## Equus caballus A1BG – Alpha-1-B glycoprotein

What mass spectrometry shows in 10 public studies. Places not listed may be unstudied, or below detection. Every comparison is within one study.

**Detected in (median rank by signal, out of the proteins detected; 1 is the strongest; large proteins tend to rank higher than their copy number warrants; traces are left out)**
- common digital extensor tendon | no. 47 of 3800 (1 study)
- right atrium | no. 53 of 3900 (2 studies, 27 to 79)
- deep digital flexor tendon | no. 55 of 3900 (1 study)
- superficial digital flexor tendon | no. 69 of 4600 (1 study)
- left atrium | no. 57 of 3100 (3 studies, 27 to 100)
- dental pulp | no. 37 of 880 (1 study)
- blood plasma | no. 17 of 130 (1 study)
- peritoneal fluid | no. 15 of 100 (1 study)
- right ventricle | no. 120 of 4600 (1 study)
- endometrium | no. 81 of 2000 (1 study)
- left ventricle | no. 120 of 3600 (2 studies, 55 to 180)
- articular cartilage | no. 200 of 3000 (1 study)

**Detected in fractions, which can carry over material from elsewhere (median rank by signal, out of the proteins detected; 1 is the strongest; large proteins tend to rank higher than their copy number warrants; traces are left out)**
- blood plasma, depleted of abundant proteins | no. 18 of 930 (1 study)